== Callose synthase 7 (ZEAMMB73_Zm00001d050344) in Zea mays ==

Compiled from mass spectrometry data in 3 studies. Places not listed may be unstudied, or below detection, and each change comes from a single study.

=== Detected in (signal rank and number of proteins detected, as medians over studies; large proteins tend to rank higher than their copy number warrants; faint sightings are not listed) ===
- leaf; rank 440 of 1500 (1 study)
- root; rank 510 of 1200 (1 study)

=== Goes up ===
- SLB-resistant line L66 vs susceptible line L51, 4 days after B. maydis inoculation — leaves of popcorn (Zea mays) inbred plants at V4 stage inoculated with Bipolaris maydis — quantified only in resistant 4 days (n=3)

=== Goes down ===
- PEG osmotic stress vs control in sensitive line — leaves of popcorn maize seedlings of the osmotic-sensitive inbred line 1877-3 — 1.5x (n=3)
- Herbaspirillum seropedicae HRC54 inoculation vs uninoculated — roots of maize seedlings (var. Dekalb 7815) grown in CaCl2 solution — quantified only in control (n=3)